# PA4278 (SPOR domain-containing protein), Pseudomonas aeruginosa

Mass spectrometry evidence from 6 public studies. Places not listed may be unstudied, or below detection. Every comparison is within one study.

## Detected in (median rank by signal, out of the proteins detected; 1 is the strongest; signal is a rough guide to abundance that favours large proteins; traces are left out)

cultured cells (Pseudomonas aeruginosa with Pseudomonas phage phiKZ)  no. 1100 of 3300 (1 study)
cultured cells  no. 2000 of 3800 (4 studies, 1000 to 2300)

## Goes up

carbenicillin (4 h) vs untreated 4 h control, in Pseudomonas aeruginosa clinical isolate LESB58 grown in cation-adjusted Mueller-Hinton broth: 1.7x (n=4)

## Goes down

oxaborole-resistant mutant 5 vs wild type, in Pseudomonas aeruginosa cultured in LB medium to early stationary phase: 1.7x (n=4)
oxaborole-resistant mutant 7 vs wild type, in Pseudomonas aeruginosa cultured in LB medium to early stationary phase: 1.5x (n=4)
oxaborole-resistant mutant 10 vs wild type, in Pseudomonas aeruginosa cultured in LB medium to early stationary phase: 2x (n=4)
oxaborole-resistant mutant 11 vs wild type, in Pseudomonas aeruginosa cultured in LB medium to early stationary phase: 2.1x (n=4)